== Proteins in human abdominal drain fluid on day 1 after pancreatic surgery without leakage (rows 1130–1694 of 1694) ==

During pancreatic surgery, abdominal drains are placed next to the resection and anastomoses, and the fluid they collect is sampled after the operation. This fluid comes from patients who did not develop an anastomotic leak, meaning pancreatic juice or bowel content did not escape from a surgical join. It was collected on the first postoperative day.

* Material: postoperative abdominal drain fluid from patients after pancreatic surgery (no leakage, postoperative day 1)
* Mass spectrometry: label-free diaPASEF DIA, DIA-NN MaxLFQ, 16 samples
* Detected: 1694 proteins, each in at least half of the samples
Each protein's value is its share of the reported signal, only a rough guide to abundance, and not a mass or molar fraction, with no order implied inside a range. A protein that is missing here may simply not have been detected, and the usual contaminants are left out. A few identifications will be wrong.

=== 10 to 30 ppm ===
* AARS1
* ABAT
* ACAA1
* ACADVL
* ACAP1
* ACAT1
* ACO2
* ACTN3
* ACTR1B
* ADA2
* ADAMTS13
* ADD3
* ADGRE5
* ADK
* AGA
* AGFG1
* AGO2
* AGTRAP
* AHSA1
* ALDH16A1
* ALPL
* ANGPTL4
* ANP32A
* ANP32E
* ANTXR2
* AP1B1
* AP2B1
* AP2M1
* APAF1
* API5
* ARAP1
* ARCN1
* ARF5
* ARHGAP4
* ARHGAP45
* ARL6IP5
* ARPC5L
* ARRB2
* ART3
* ASS1
* ATG3
* ATG7
* ATP1B3
* ATP5PB
* ATP5PO
* ATP6V1D
* ATP6V1E1
* B3GNT2
* BAX
* BGN
* BID
* BIN2
* BPIFB1
* BPNT1
* BROX
* BUB3
* C11orf54
* CA4
* CALD1
* CAPN2
* CAPNS1
* CARS1
* CAVIN2
* CBL
* CCDC80
* CD47
* CEACAM1
* CHMP4B
* CMBL
* CNRIP1
* CNTN1
* COASY
* COL12A1
* COL3A1
* COL5A1
* COPB1
* COPS2
* COPS3
* COPS5
* COPS8
* CORO1B
* CPNE2
* CPQ
* CPS1
* CR1
* CRYAB
* CSPG4
* CSRP1
* CTPS1
* CUL2
* CUL4A/CUL4B
* CYFIP2
* CYP4F3
* CZIB
* DCPS
* DDAH2
* DDX17
* DDX3X/DDX3Y
* DEK
* DERA
* DHRS7
* DHX15
* DHX9
* DLD
* DNAJC13
* DNPH1
* DPP7
* DPYD
* DSC2
* DSG2
* DST
* DSTN
* ECH1
* ECHDC1
* EEF1D
* EFEMP2
* EIF3A
* EIF3B
* EIF3CL/EIF3C
* EIF3D
* EIF3L
* EIF4G2
* EIF5
* EPHX1
* ERAP1
* ERP44
* ESYT1
* ETF1
* FBLN2
* FBN1
* FGL1
* FLNB
* FLOT2
* FN3K
* FN3KRP
* FTH1
* FUBP1
* FUCA2
* GARS1
* GATM
* GBP1/GBP2
* GCHFR
* GGCT
* GGT1/GGT2P
* GKN1
* GM2A
* GMPR
* GNAS
* GNPDA1
* GOT2
* GPS1
* GPX4
* GSTK1
* GSTT1
* HADH
* HARS1
* HCK
* HEXA
* HGS
* HK1
* HMOX1
* HNRNPL
* HNRNPR
* HSD17B12
* HSPA9
* HYOU1
* IARS1
* IDE
* IFI16
* IGF2R
* IGHE
* IL18
* ILK
* IPO5
* IQGAP2
* ISG20
* ISOC1
* IST1
* ITGA2B
* ITGAX
* ITGB3
* JAML
* JUP
* KARS1
* KHDRBS1
* KIF5B
* KRAS/NRAS
* LASP1
* LOX
* LRRC57
* LRRFIP1
* LTB4R
* LYN
* MAP2K1
* MAP2K3
* MAPK1
* MAPK14
* MAPRE1
* MARCKS
* MAT2B
* MCEMP1
* MCTS1
* ME2
* MICAL1
* MME
* MOB1B/MOB1A
* MOGS
* MSLN
* MYBPC1
* MYDGF
* MYH2
* MYLK
* MYO18A
* MYO1C
* MYO1G
* NAGLU
* NANS
* NAP1L1
* NAP1L4
* NARS1
* NAXE
* NBEAL2
* NECAP2
* NEDD8
* NHERF1
* NT5C2
* NUDC
* NUDT21
* NUDT5
* NUMA1
* OSMR
* OTUB1
* PACSIN2
* PAM
* PCK2
* PCSK9
* PDCD10
* PDCD6
* PECAM1
* PFAS
* PFDN2
* PGA3/PGA4/PGA5
* PGLS
* PGM2L1
* PHB1
* PICALM
* PKN1
* PLCG2
* PLEKHO2
* PLS1
* PPIC
* PPP1CB
* PRDX4
* PREP
* PRKACA/PRKACB
* PRKCD
* PRMT5
* PRPSAP2
* PSAP
* PSAT1
* PSMC1
* PSMD1
* PSMD13
* PSMD14
* PSMD6
* PSMD7
* PTGR1
* PTPRJ
* PTPRS
* PXDN
* QARS1
* RAB1A
* RAB2A/RAB2B
* RAB31
* RAC1
* RALY
* RAP1B
* RAP2B
* RARS1
* RBM8A
* RCC2
* RDX
* RIC8A
* RIDA
* RO60
* ROCK1
* RPA2
* RPL15
* RPL22
* RPL6
* RPL7
* RPL7A
* RPN1
* RPN2
* RPS11
* RPS2
* RPS28
* RPS6
* RPS6KA3
* RPS7
* RPSA/RPSA2
* RRAGC/RRAGD
* RUFY1
* SCFD1
* SEC14L4
* SEC22B
* SEC23A
* SEMA4B
* SEPTIN6
* SF3A1
* SFRP1
* SFRP4
* SFTPB
* SH3GLB1
* SKAP2
* SLC25A5/SLC25A6/SLC25A4
* SMAP2
* SNAPIN
* SNRNP70
* SNRPN/SNRPB
* SNX2
* SNX3
* SRP14
* SRP9
* SRPX
* SRSF3
* SSB
* SSBP1
* STAB1
* STAT3
* STK10
* STK4
* SUB1
* SYK
* SYNCRIP
* TAOK3
* TCIRG1
* TIPRL
* TMEM43
* TMPO
* TNFAIP8
* TNNC2
* TOLLIP
* TOR1AIP1
* TP53I3
* TPM3
* TPP1
* TPP2
* TRIM25
* TSNAX
* TTLL12
* TXNRD1
* UBA6
* UBE2D3/UBE2D2
* UBE2K
* UBE2O
* UBR4
* UGGT1
* USO1
* USP9X
* VAPA
* VARS1
* VDAC3
* WAS
* WDR77
* XPNPEP1
* YARS1

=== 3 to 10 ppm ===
* ABRACL
* ACAP2
* ACOT7
* ACYP1
* ADGRF5
* ADPGK
* ADPRS
* ADSS1
* AK3
* AMY2B
* ANGPTL3
* ANKFY1
* ANKRD13A
* AP1G2
* AP1M1
* AP2A2
* AP3D1
* APP
* APPL1
* ARHGEF6
* ARSB
* ASPH
* ATL3
* ATP1A1
* ATP5MF
* ATP5MG
* ATP6V1C1
* BACC1
* BCAM
* BIN1
* CAD
* CASP1
* CCDC22
* CCL21
* CKAP4
* CLIC4
* COL4A2
* COLGALT1
* COPG1
* COPS6
* CRLF3
* CSNK1A1/CSNK1A1L
* CSNK2A1/CSNK2A3
* CTPS2
* CUL1
* CXCR2
* CYFIP1
* DGKA
* DNAJB11
* DNM1L
* DTYMK
* DYNC1LI1
* DYNLT1
* ECHS1
* EFTUD2
* EGFR
* EIF1B/EIF1
* EIF2S3/EIF2S3B
* EIF3F
* ELMO2
* ELOB
* EML2
* ENOPH1
* ERAP2
* ERLIN2
* ERO1A
* ETFA
* EXT2
* FARSB
* FBL
* FCAR
* FEN1
* FERMT2
* FES
* FKBP15
* FKBP5
* GLYR1
* GMIP
* GMPPA
* GNA13
* GRK6
* GSTM3
* HADHA
* HNRNPH3
* HSD17B4
* HSPA13
* HUWE1
* IAH1
* IPO7
* ISLR
* ITGAL
* KCNAB2
* LAMTOR2
* LIPE
* LRRC47
* LRRC59
* LRRK2
* LSM8
* LUC7L2
* MARCO
* MFGE8
* MGAT1
* MGLL
* MOB3A
* MOSPD2
* NCKAP1L
* NEK9
* NEO1
* NFKB1
* NIBAN2
* NPL
* NRBP1
* OGFR
* OSCAR
* PARVB
* PARVG
* PFDN6
* PGC
* PGM3
* PLSCR1
* PODN
* POR
* PPP2R5A
* PREX1
* PRKCB
* PRPF8
* PSMD4
* RAD23A
* RALA
* RASGRP2
* RASGRP4
* RBMX
* RCC1
* RPL17
* RPL21
* RPL23
* RPL30
* RPL8
* RPRD1B
* RPS12
* RPS14
* RPS20
* RPS4X
* RPS6KA1
* RPS8
* RRBP1
* RTN4RL2
* RTRAF
* SACM1L
* SCAMP2
* SEPHS1
* SEPTIN11
* SEPTIN5
* SERPINB8
* SF3B1
* SH3BP1/BARGIN
* SH3GLB2
* SIPA1
* SMC1A
* SMCHD1
* SNRNP200
* SNX1
* SSR4
* STAT1
* STAT5B/STAT5A
* STAT6
* STEAP4
* STRAP
* STX11
* STXBP3
* SUN2
* TANGO2
* TARDBP
* TBXAS1
* TGOLN2
* THEMIS2
* THOP1
* TNFAIP2
* TNPO3
* TOP2B
* TSG101
* UBA7
* UGDH
* VAMP7
* VBP1
* VPS33A
* VPS4B
* VRK1
* WASF2
* WASHC5
* YBX1/YBX3/YBX2

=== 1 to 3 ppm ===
* ECM2
* GLB1
* KYNU
* MBOAT7
* PLD3
* PPP4R1
* RPS24